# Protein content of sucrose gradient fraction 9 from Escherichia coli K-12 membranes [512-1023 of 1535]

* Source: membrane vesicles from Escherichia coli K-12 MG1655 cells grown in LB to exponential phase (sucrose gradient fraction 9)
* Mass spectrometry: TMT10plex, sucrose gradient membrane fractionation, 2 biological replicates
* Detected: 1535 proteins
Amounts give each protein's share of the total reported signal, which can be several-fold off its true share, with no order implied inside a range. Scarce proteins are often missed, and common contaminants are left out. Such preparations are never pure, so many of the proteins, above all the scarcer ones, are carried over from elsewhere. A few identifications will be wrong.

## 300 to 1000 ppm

| gene name | protein name |
| --- | --- |
| bepA | Beta-barrel assembly-enhancing protease |
| cysB | HTH-type transcriptional regulator CysB |
| gntT | High-affinity gluconate transporter |
| guaC | GMP reductase |
| hisG | ATP phosphoribosyltransferase |
| lpxC | UDP-3-O-acyl-N-acetylglucosamine deacetylase |
| lrp | Leucine-responsive regulatory protein |
| mdtA | Multidrug resistance protein MdtA |
| mrdB | Peptidoglycan glycosyltransferase MrdB |
| murF | UDP-N-acetylmuramoyl-tripeptide--D-alanyl-D-alanine ligase |
| nuoL | NADH-quinone oxidoreductase subunit L |
| phoQ | Sensor protein PhoQ |
| proQ | RNA chaperone ProQ |
| putP | Sodium/proline symporter |
| pykF | Pyruvate kinase I |
| radA | DNA repair protein RadA |
| rbbA | Ribosome-associated ATPase |
| serB | Phosphoserine phosphatase |
| smpB | SsrA-binding protein |
| spoT | Bifunctional (p)ppGpp synthase/hydrolase SpoT |
| uvrY | Response regulator UvrY |
| yajO | 1-deoxyxylulose-5-phosphate synthase YajO |
| yejM | Inner membrane protein YejM |
| ynhG | Probable L,D-transpeptidase YnhG |

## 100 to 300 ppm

| gene | protein name |
| --- | --- |
| aaaT | L-amino acid N-acetyltransferase AaaT |
| aaeA | p-hydroxybenzoic acid efflux pump subunit AaeA |
| acuI | Probable acrylyl-CoA reductase AcuI |
| ade | Adenine deaminase |
| adk | Adenylate kinase |
| ahpF | Alkyl hydroperoxide reductase subunit F |
| alaC | Glutamate-pyruvate aminotransferase AlaC |
| aldB | Aldehyde dehydrogenase B |
| alsA | D-allose import ATP-binding protein AlsA |
| alx | Putative membrane-bound redox modulator Alx |
| amiA | N-acetylmuramoyl-L-alanine amidase AmiA |
| ampG | Anhydromuropeptide permease |
| ampH | D-alanyl-D-alanine-carboxypeptidase/endopeptidase AmpH |
| ansA | L-asparaginase 1 |
| ansB | L-asparaginase 2 |
| ansP | L-asparagine permease |
| argS | Arginine--tRNA ligase |
| aroB | 3-dehydroquinate synthase |
| aroF | Phospho-2-dehydro-3-deoxyheptonate aldolase, Tyr-sensitive |
| aroK | Shikimate kinase 1 |
| aspC | Aspartate aminotransferase |
| baeR | Transcriptional regulatory protein BaeR |
| basR | Transcriptional regulatory protein BasR |
| bcsE | Cyclic di-GMP binding protein BcsE |
| bglX | Periplasmic beta-glucosidase |
| birA | Bifunctional ligase/repressor BirA |
| bsmA | Lipoprotein BsmA |
| btsR | Transcriptional regulatory protein BtsR |
| btuD | Vitamin B12 import ATP-binding protein BtuD |
| can | Carbonic anhydrase 2 |
| ccmH | Cytochrome c-type biogenesis protein CcmH |
| cdd | Cytidine deaminase |
| cfa | Cyclopropane-fatty-acyl-phospholipid synthase |
| clpS | ATP-dependent Clp protease adapter protein ClpS |
| cmk | Cytidylate kinase |
| coaA | Pantothenate kinase |
| coaBC | Coenzyme A biosynthesis bifunctional protein CoaBC |
| cpoB | Cell division coordinator CpoB |
| cpxR | Transcriptional regulatory protein CpxR |
| cra | Catabolite repressor/activator |
| creA | Protein CreA |
| crl | Sigma factor-binding protein Crl |
| csiE | Stationary phase-inducible protein CsiE |
| cspC | Cold shock-like protein CspC |
| cspE | Cold shock-like protein CspE |
| csqR | HTH-type transcriptional repressor CsqR |
| csrA | Carbon storage regulator |
| cusR | Transcriptional regulatory protein CusR |
| cysE | Serine acetyltransferase |
| cysG | Siroheme synthase |
| cysK | Cysteine synthase A |
| cysN | Sulfate adenylyltransferase subunit 1 |
| cysS | Cysteine--tRNA ligase |
| dapD | 2,3,4,5-tetrahydropyridine-2,6-dicarboxylate N-succinyltransferase |
| dcd | dCTP deaminase |
| dcuA | C4-dicarboxylate transporter DcuA |
| ddlA | D-alanine--D-alanine ligase A |
| ddlB | D-alanine--D-alanine ligase B |
| deoC | Deoxyribose-phosphate aldolase |
| deoD | Purine nucleoside phosphorylase DeoD-type |
| dgcN | Diguanylate cyclase DgcN |
| dgcP | Diguanylate cyclase DgcP |
| dgcQ | Probable diguanylate cyclase DgcQ |
| dhaL | PEP-dependent dihydroxyacetone kinase, ADP-binding subunit DhaL |
| dinF | DNA damage-inducible protein F |
| dinG | ATP-dependent DNA helicase DinG |
| dlsT | Probable serine transporter |
| dnaN | Beta sliding clamp |
| dnaQ | DNA polymerase III subunit epsilon |
| dppA | Dipeptide-binding protein |
| dppC | Dipeptide transport system permease protein DppC |
| dsbG | Thiol:disulfide interchange protein DsbG |
| dtpB | Dipeptide and tripeptide permease B |
| dusA | tRNA-dihydrouridine(20/20a) synthase |
| dxr | 1-deoxy-D-xylulose 5-phosphate reductoisomerase |
| ecnA | Entericidin A |
| efp | Elongation factor P |
| engB | Probable GTP-binding protein EngB |
| eptB | Kdo(2)-lipid A phosphoethanolamine 7''-transferase |
| erfK | Probable L,D-transpeptidase ErfK/SrfK |
| eutB | Ethanolamine ammonia-lyase large subunit |
| evgS | Sensor protein EvgS |
| fabF | 3-oxoacyl-[acyl-carrier-protein] synthase 2 |
| fabR | HTH-type transcriptional repressor FabR |
| fabY | Probable acyltransferase FabY |
| fadD | Long-chain-fatty-acid--CoA ligase |
| fadR | Fatty acid metabolism regulator protein |
| fdhE | Protein FdhE |
| fdnI | Formate dehydrogenase, nitrate-inducible, cytochrome b556(Fdn) subunit |
| fdoI | Formate dehydrogenase, cytochrome b556(fdo) subunit |
| fecB | Fe(3+) dicitrate-binding periplasmic protein FecB |
| fhuC | Iron(3+)-hydroxamate import ATP-binding protein FhuC |
| fhuE | Hydroxamate siderophore receptor FhuE |
| fimB | Type 1 fimbriae regulatory protein FimB |
| fkpA | FKBP-type peptidyl-prolyl cis-trans isomerase FkpA |
| flgH | Flagellar L-ring protein |
| flhA | Flagellar biosynthesis protein FlhA |
| fliI | Flagellum-specific ATP synthase |
| fliM | Flagellar motor switch protein FliM |
| folP | Dihydropteroate synthase |
| fre | NAD(P)H-flavin reductase |
| frmA | S-(hydroxymethyl)glutathione dehydrogenase |
| frr | Ribosome-recycling factor |
| frsA | Esterase FrsA |
| ftsW | Probable peptidoglycan glycosyltransferase FtsW |
| galE | UDP-glucose 4-epimerase |
| galK | Galactokinase |
| garD | Galactarate dehydratase (L-threo-forming) |
| gcvP | Glycine dehydrogenase (decarboxylating) |
| gfcD | Uncharacterized lipoprotein GfcD |
| glgP | Glycogen phosphorylase |
| glk | Glucokinase |
| glmU | Bifunctional protein GlmU |
| glnL | Sensory histidine kinase/phosphatase NtrB |
| glpQ | Glycerophosphodiester phosphodiesterase, periplasmic |
| glpR | Glycerol-3-phosphate regulon repressor |
| glrR | Transcriptional regulatory protein GlrR |
| gltD | Glutamate synthase [NADPH] small chain |
| gltX | Glutamate--tRNA ligase |
| glyA | Serine hydroxymethyltransferase |
| gmhA | Phosphoheptose isomerase |
| gpmA | 2,3-bisphosphoglycerate-dependent phosphoglycerate mutase |
| grcA | Autonomous glycyl radical cofactor |
| groES | Co-chaperonin GroES |
| grpE | Protein GrpE |
| gshA | Glutamate--cysteine ligase |
| gsiA | Glutathione import ATP-binding protein GsiA |
| gsiC | Glutathione transport system permease protein GsiC |
| gsk | Guanosine-inosine kinase |
| gss | Bifunctional glutathionylspermidine synthetase/amidase |
| guaB | Inosine-5'-monophosphate dehydrogenase |
| hda | DnaA regulatory inactivator Hda |
| hemA | Glutamyl-tRNA reductase |
| hemC | Porphobilinogen deaminase |
| hemW | Heme chaperone HemW |
| hexR | HTH-type transcriptional regulator HexR |
| hflD | High frequency lysogenization protein HflD |
| hfq | RNA-binding protein Hfq |
| hisB | Histidine biosynthesis bifunctional protein HisB |
| hisI | Histidine biosynthesis bifunctional protein HisIE |
| hns | DNA-binding protein H-NS |
| holA | DNA polymerase III subunit delta |
| holB | DNA polymerase III subunit delta' |
| hprR | Transcriptional regulatory protein HprR |
| hpt | Hypoxanthine phosphoribosyltransferase |
| hupB | DNA-binding protein HU-beta |
| hyaB | Hydrogenase-1 large chain |
| hybB | Probable Ni/Fe-hydrogenase 2 b-type cytochrome subunit |
| hybO | Hydrogenase-2 small chain |
| hypB | Hydrogenase maturation factor HypB |
| hypD | Hydrogenase maturation factor HypD |
| hypE | Carbamoyl dehydratase HypE |
| ibpA | Small heat shock protein IbpA |
| ihfA | Integration host factor subunit alpha |
| ihfB | Integration host factor subunit beta |
| ilvB | Acetolactate synthase isozyme 1 large subunit |
| ilvH | Acetolactate synthase isozyme 3 small subunit |
| inaA | Protein InaA |
| infA | Translation initiation factor IF-1 |
| insH1 | Transposase InsH for insertion sequence element IS5A |
| insL1 | Putative transposase InsL for insertion sequence element IS186A |
| intA | Prophage integrase IntA |
| ispH | 4-hydroxy-3-methylbut-2-enyl diphosphate reductase |
| ivy | Inhibitor of vertebrate lysozyme |
| kbl | 2-amino-3-ketobutyrate coenzyme A ligase |
| kdgK | 2-dehydro-3-deoxygluconokinase |
| kdgR | HTH-type transcriptional regulator KdgR |
| kdsA | 2-dehydro-3-deoxyphosphooctonate aldolase |
| kduD | 2-dehydro-3-deoxy-D-gluconate 5-dehydrogenase |
| kefB | Glutathione-regulated potassium-efflux system protein KefB |
| kefC | Glutathione-regulated potassium-efflux system protein KefC |
| kgtP | Alpha-ketoglutarate permease |
| lasT | Uncharacterized tRNA/rRNA methyltransferase LasT |
| ldhA | D-lactate dehydrogenase |
| lplA | Lipoate-protein ligase A |
| lpxB | Lipid-A-disaccharide synthase |
| lpxD | UDP-3-O-(3-hydroxymyristoyl)glucosamine N-acyltransferase |
| lrhA | Probable HTH-type transcriptional regulator LrhA |
| lsrR | Transcriptional regulator LsrR |
| luxS | S-ribosylhomocysteine lyase |
| lysC | Lysine-sensitive aspartokinase 3 |
| malE | Maltose/maltodextrin-binding periplasmic protein |
| malQ | 4-alpha-glucanotransferase |
| malX | PTS system maltose-specific EIICB component |
| map | Methionine aminopeptidase |
| mdtB | Multidrug resistance protein MdtB |
| mdtC | Multidrug resistance protein MdtC |
| mdtK | Multidrug resistance protein MdtK |
| menA | 1,4-dihydroxy-2-naphthoate octaprenyltransferase |
| menB | 1,4-dihydroxy-2-naphthoyl-CoA synthase |
| menF | Isochorismate synthase MenF |
| mepM | Murein DD-endopeptidase MepM |
| mepS | Murein DD-endopeptidase MepS/Murein LD-carboxypeptidase |
| metH | Methionine synthase |
| miaA | tRNA dimethylallyltransferase |
| minC | Septum site-determining protein MinC |
| minE | Cell division topological specificity factor |
| mlaC | Intermembrane phospholipid transport system binding protein MlaC |
| mliC | Membrane-bound lysozyme inhibitor of C-type lysozyme |
| mnmA | tRNA-specific 2-thiouridylase MnmA |
| moaA | GTP 3',8-cyclase |
| moaB | Molybdenum cofactor biosynthesis protein B |
| modF | ABC transporter ATP-binding protein ModF |
| moeB | Molybdopterin-synthase adenylyltransferase |
| mpl | UDP-N-acetylmuramate--L-alanyl-gamma-D-glutamyl-meso-2,6-diaminoheptandioate ligase |
| mppA | Periplasmic murein peptide-binding protein MppA |
| mprA | Transcriptional repressor MprA |
| mrr | Type IV methyl-directed restriction enzyme EcoKMrr |
| msrC | Free methionine-R-sulfoxide reductase |
| mtgA | Biosynthetic peptidoglycan transglycosylase |
| mug | G/U mismatch-specific DNA glycosylase |
| murA | UDP-N-acetylglucosamine 1-carboxyvinyltransferase |
| murE | UDP-N-acetylmuramoyl-L-alanyl-D-glutamate--2,6-diaminopimelate ligase |
| murI | Glutamate racemase |
| murJ | Lipid II flippase MurJ |
| mutL | DNA mismatch repair protein MutL |
| nadC | Nicotinate-nucleotide pyrophosphorylase [carboxylating] |
| nadE | NH(3)-dependent NAD(+) synthetase |
| nadR | Trifunctional NAD biosynthesis/regulator protein NadR |
| nagB | Glucosamine-6-phosphate deaminase |
| nagD | Ribonucleotide monophosphatase NagD |
| nanK | N-acetylmannosamine kinase |
| narK | Nitrate/nitrite antiporter NarK |
| narL | Nitrate/nitrite response regulator protein NarL |
| narZ | Respiratory nitrate reductase 2 alpha chain |
| nikB | Nickel transport system permease protein NikB |
| nlpC | Probable endopeptidase NlpC |
| norR | Anaerobic nitric oxide reductase transcription regulator NorR |
| nrdD | Anaerobic ribonucleoside-triphosphate reductase |
| nrfA | Cytochrome c-552 |
| nuoA | NADH-quinone oxidoreductase subunit A |
| oxyR | DNA-binding transcriptional dual regulator OxyR |
| paaX | Transcriptional repressor PaaX |
| panB | 3-methyl-2-oxobutanoate hydroxymethyltransferase |
| panC | Pantothenate synthetase |
| panE | 2-dehydropantoate 2-reductase |
| panZ | PanD regulatory factor |
| patZ | Peptidyl-lysine N-acetyltransferase PatZ |
| pbpG | D-alanyl-D-alanine endopeptidase |
| pckA | Phosphoenolpyruvate carboxykinase (ATP) |
| pcm | Protein-L-isoaspartate O-methyltransferase |
| pdeC | Probable cyclic di-GMP phosphodiesterase PdeC |
| pdxH | Pyridoxine/pyridoxamine 5'-phosphate oxidase |
| pepD | Cytosol non-specific dipeptidase |
| pepN | Aminopeptidase N |
| pfkA | ATP-dependent 6-phosphofructokinase isozyme 1 |
| pgm | Phosphoglucomutase |
| pheS | Phenylalanine--tRNA ligase alpha subunit |
| phoP | Transcriptional regulatory protein PhoP |
| plsX | Phosphate acyltransferase |
| ppiB | Peptidyl-prolyl cis-trans isomerase B |
| ppk | Polyphosphate kinase |
| ppsR | Phosphoenolpyruvate synthase regulatory protein |
| ppx | Exopolyphosphatase |
| prfA | Peptide chain release factor RF1 |
| prlC | Oligopeptidase A |
| prmB | Ribosomal protein uL3 glutamine methyltransferase |
| proY | Proline-specific permease ProY |
| prs | Ribose-phosphate pyrophosphokinase |
| pstS | Phosphate-binding protein PstS |
| pth | Peptidyl-tRNA hydrolase |
| ptrA | Protease 3 |
| purC | Phosphoribosylaminoimidazole-succinocarboxamide synthase |
| purM | Phosphoribosylformylglycinamidine cyclo-ligase |
| purT | Formate-dependent phosphoribosylglycinamide formyltransferase |
| pyrH | Uridylate kinase |
| queA | S-adenosylmethionine:tRNA ribosyltransferase-isomerase |
| radD | Putative DNA repair helicase RadD |
| raiA | Ribosome-associated inhibitor A |
| rapZ | RNase adapter protein RapZ |
| rarA | Replication-associated recombination protein A |
| ratA | Ribosome association toxin RatA |
| rdgC | Recombination-associated protein RdgC |
| recD | RecBCD enzyme subunit RecD |
| recF | DNA replication and repair protein RecF |
| recJ | Single-stranded-DNA-specific exonuclease RecJ |
| rfbC | dTDP-4-dehydrorhamnose 3,5-epimerase |
| rfbD | dTDP-4-dehydrorhamnose reductase |
| rffH | Glucose-1-phosphate thymidylyltransferase 2 |
| ribA | GTP cyclohydrolase-2 |
| ribD | Riboflavin biosynthesis protein RibD |
| rimJ | [Ribosomal protein uS5]-alanine N-acetyltransferase |
| rlhA | 23S rRNA 5-hydroxycytidine C2501 synthase |
| rlmE | Ribosomal RNA large subunit methyltransferase E |
| rlmF | Ribosomal RNA large subunit methyltransferase F |
| rlmG | Ribosomal RNA large subunit methyltransferase G |
| rlmH | Ribosomal RNA large subunit methyltransferase H |
| rlmI | Ribosomal RNA large subunit methyltransferase I |
| rlmJ | Ribosomal RNA large subunit methyltransferase J |
| rluF | Dual-specificity RNA pseudouridine synthase RluF |
| rnc | Ribonuclease 3 |
| rnlA | mRNA endoribonuclease toxin LS |
| rnpA | Ribonuclease P protein component |
| rob | Right origin-binding protein |
| rph | Truncated inactive ribonuclease PH |
| rpmD | Large ribosomal subunit protein uL30 |
| rpmJ | Large ribosomal subunit protein bL36A |
| rpoN | RNA polymerase sigma-54 factor |
| rpsP | Small ribosomal subunit protein bS16 |
| rpsS | Small ribosomal subunit protein uS19 |
| rsd | Regulator of sigma D |
| rseB | Sigma-E factor regulatory protein RseB |
| rsmA | Ribosomal RNA small subunit methyltransferase A |
| rsmC | Ribosomal RNA small subunit methyltransferase C |
| rsmG | Ribosomal RNA small subunit methyltransferase G |
| rsmH | Ribosomal RNA small subunit methyltransferase H |
| rsmI | Ribosomal RNA small subunit methyltransferase I |
| rssB | Regulator of RpoS |
| rstA | Transcriptional regulatory protein RstA |
| rsuA | Ribosomal small subunit pseudouridine synthase A |
| ruvB | Holliday junction branch migration complex subunit RuvB |
| ruvC | Crossover junction endodeoxyribonuclease RuvC |
| sanA | Protein SanA |
| sapB | Putrescine export system permease protein SapB |
| sapC | Putrescine export system permease protein SapC |
| sbcB | Exodeoxyribonuclease I |
| sbmA | Peptide antibiotic transporter SbmA |
| sdhD | Succinate dehydrogenase hydrophobic membrane anchor subunit |
| secB | Protein-export protein SecB |
| selB | Selenocysteine-specific elongation factor |
| serA | D-3-phosphoglycerate dehydrogenase |
| serS | Serine--tRNA ligase |
| slmA | Nucleoid occlusion factor SlmA |
| sodA | Superoxide dismutase [Mn] |
| speD | S-adenosylmethionine decarboxylase proenzyme |
| speG | Spermidine N(1)-acetyltransferase |
| srkA | Stress response kinase A |
| sspA | Stringent starvation protein A |
| tdcA | HTH-type transcriptional regulator TdcA |
| tdcG | L-serine dehydratase TdcG |
| tdh | L-threonine 3-dehydrogenase |
| tehB | Tellurite methyltransferase |
| tgt | Queuine tRNA-ribosyltransferase |
| thiL | Thiamine-monophosphate kinase |
| thrC | Threonine synthase |
| tktA | Transketolase 1 |
| tmk | Thymidylate kinase |
| tolR | Tol-Pal system protein TolR |
| topB | DNA topoisomerase 3 |
| treC | Trehalose-6-phosphate hydrolase |
| trmD | tRNA (guanine-N(1)-)-methyltransferase |
| tsaB | tRNA threonylcarbamoyladenosine biosynthesis protein TsaB |
| tsr | Methyl-accepting chemotaxis protein I |
| tyrB | Aromatic-amino-acid aminotransferase |
| ubiD | 3-octaprenyl-4-hydroxybenzoate carboxy-lyase |
| ubiF | 3-demethoxyubiquinol 3-hydroxylase |
| ubiG | Ubiquinone biosynthesis O-methyltransferase |
| ubiJ | Ubiquinone biosynthesis accessory factor UbiJ |
| ubiK | Ubiquinone biosynthesis accessory factor UbiK |
| ubiT | Ubiquinone biosynthesis accessory factor UbiT |
| ubiU | Ubiquinone biosynthesis protein UbiU |
| udk | Uridine kinase |
| udp | Uridine phosphorylase |
| uidC | Membrane-associated protein UidC |
| uppP | Undecaprenyl-diphosphatase |
| usg | USG-1 protein |
| uspG | Universal stress protein UP12 |
| uvrC | UvrABC system protein C |
| uvrD | DNA helicase II |
| viaA | Regulatory protein ViaA |
| waaF | Lipopolysaccharide heptosyltransferase 2 |
| waaG | Lipopolysaccharide glucosyltransferase WaaG |
| waaL | O-antigen ligase |
| wbbL | Rhamnosyltransferase WbbL |
| wecC | UDP-N-acetyl-D-mannosamine dehydrogenase |
| wecE | dTDP-4-amino-4,6-dideoxygalactose transaminase |
| xerC | Tyrosine recombinase XerC |
| xseA | Exodeoxyribonuclease 7 large subunit |
| xseB | Exodeoxyribonuclease 7 small subunit |
| yaeH | UPF0325 protein YaeH |
| yafK | Putative L,D-transpeptidase YafK |
| yagU | Inner membrane protein YagU |
| yajQ | Nucleotide-binding protein YajQ |
| ybaK | Cys-tRNA(Pro)/Cys-tRNA(Cys) deacylase YbaK |
| ybbP | Uncharacterized ABC transporter permease YbbP |
| ybcJ | Putative RNA-binding protein YbcJ |
| ybgC | Acyl-CoA thioester hydrolase YbgC |
| ybhA | Pyridoxal phosphate phosphatase YbhA |
| ybhF | Probable multidrug ABC transporter ATP-binding protein YbhF |
| ybiO | Moderate conductance mechanosensitive channel YbiO |
| ybjS | Uncharacterized protein YbjS |
| ycaL | Metalloprotease YcaL |
| ycaM | Inner membrane transporter YcaM |
| ycbB | Probable L,D-transpeptidase YcbB |
| ycbJ | Uncharacterized protein YcbJ |
| ycdY | Chaperone protein YcdY |
| yceB | Uncharacterized lipoprotein YceB |
| ycfL | Uncharacterized protein YcfL |
| ycfP | UPF0227 protein YcfP |
| ychO | Uncharacterized protein YchO |
| yciA | Acyl-CoA thioester hydrolase YciA |
| yciC | UPF0259 membrane protein YciC |
| yciO | Uncharacterized protein YciO |
| ycjN | Putative ABC transporter periplasmic-binding protein YcjN |
| ycjX | Ras-like GTPase YcjX |
| ydeN | Uncharacterized sulfatase YdeN |
| ydjY | Uncharacterized protein YdjY |
| yedS | Putative outer membrane protein YedS |
| yeeZ | Protein YeeZ |
| yejB | Inner membrane ABC transporter permease protein YejB |
| yejF | Uncharacterized ABC transporter ATP-binding protein YejF |
| yejK | Nucleoid-associated protein YejK |
| yfaY | NMN amidohydrolase-like protein YfaY |
| yfjD | UPF0053 inner membrane protein YfjD |
| yfjW | Uncharacterized protein YfjW |
| ygdI | Uncharacterized lipoprotein YgdI |
| ygfX | Inner membrane protein YgfX |
| ygfZ | tRNA-modifying protein YgfZ |
| yggE | Uncharacterized protein YggE |
| yghG | Lipoprotein YghG |
| ygiF | Inorganic triphosphatase |
| ygjP | UTP pyrophosphatase |
| yhaJ | Probable HTH-type transcriptional regulator YhaJ |
| yhbY | RNA-binding protein YhbY |
| yhgE | Uncharacterized protein YhgE |
| yibL | Uncharacterized protein YibL |
| yibQ | Uncharacterized protein YibQ |
| yicC | Endoribonuclease YicC |
| yidQ | Uncharacterized protein YidQ |
| yigA | Uncharacterized protein YigA |
| yiiQ | Uncharacterized protein YiiQ |
| yjaG | Uncharacterized protein YjaG |
| yjaH | Uncharacterized protein YjaH |
| yjiA | Zinc chaperone YjiA |
| yjjI | Uncharacterized protein YjjI |
| yjjU | Uncharacterized protein YjjU |
| yjjX | Inosine/xanthosine triphosphatase |
| ykgE | Uncharacterized protein YkgE |
| ykgF | Uncharacterized electron transport protein YkgF |
| ykgG | Uncharacterized protein YkgG |
| yncE | Uncharacterized protein YncE |
| ynfC | UPF0257 lipoprotein YnfC |
| yniA | Probable ketoamine kinase YniA |
| yniB | Uncharacterized protein YniB |
| ypdB | Transcriptional regulatory protein YpdB |
| yqeB | Uncharacterized protein YqeB |
| yqgE | UPF0301 protein YqgE |
| yrfG | GMP/IMP nucleotidase YrfG |
| zapE | Cell division protein ZapE |
| zipA | Cell division protein ZipA |
| zraR | Transcriptional regulatory protein ZraR |
| zraS | Sensor histidine kinase ZraS |

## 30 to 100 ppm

| gene | protein name |
| --- | --- |
| amiC | N-acetylmuramoyl-L-alanine amidase AmiC |
| appY | HTH-type transcriptional regulator AppY |
| argB | Acetylglutamate kinase |
| argP | HTH-type transcriptional regulator ArgP |
| bcp | Peroxiredoxin Bcp |
| clsB | Cardiolipin synthase B |
| csgG | Curli production assembly/transport component CsgG |
| cspA | Cold shock protein CspA |
| dmlR | HTH-type transcriptional regulator DmlR |
| elyC | Envelope biogenesis factor ElyC |
| fbaB | Fructose-bisphosphate aldolase class 1 |
| folE | GTP cyclohydrolase 1 |
| frdD | Fumarate reductase subunit D |
| gcvA | Glycine cleavage system transcriptional activator |
| gltJ | Glutamate/aspartate import permease protein GltJ |
| gnsB | Protein GnsB |
| kch | Voltage-gated potassium channel Kch |
| leuA | 2-isopropylmalate synthase |
| lysO | Lysine exporter LysO |
| mukE | Chromosome partition protein MukE |
| mutM | Formamidopyrimidine-DNA glycosylase |
| narI | Respiratory nitrate reductase 1 gamma chain |
| pqiA | Intermembrane transport protein PqiA |
| proA | Gamma-glutamyl phosphate reductase |
| ptsH | Phosphocarrier protein HPr |
| rpmE | Large ribosomal subunit protein bL31 |
| rpmI | Large ribosomal subunit protein bL35 |
| rsfS | Ribosomal silencing factor RsfS |
| rsmD | Ribosomal RNA small subunit methyltransferase D |
| ssb | Single-stranded DNA-binding protein |
| thrB | Homoserine kinase |
| ubiI | 2-octaprenylphenol hydroxylase |
| ugpQ | Glycerophosphodiester phosphodiesterase, cytoplasmic |
| yadE | Uncharacterized protein YadE |
| yaeQ | Uncharacterized protein YaeQ |
| ybaT | Inner membrane transport protein YbaT |
| ydhK | Uncharacterized transporter YdhK |
| yedE | Probable transporter YedE |
| yegD | Uncharacterized chaperone protein YegD |
| yejE | Inner membrane ABC transporter permease protein YejE |
| yfbR | 5'-deoxynucleotidase YfbR |
| yfdC | Inner membrane protein YfdC |
| yjhU | Uncharacterized transcriptional regulator YjhU |
| yjjJ | Toxin YjjJ |
| ymgG | UPF0757 protein YmgG |
| yqhC | HTH-type transcriptional regulator YqhC |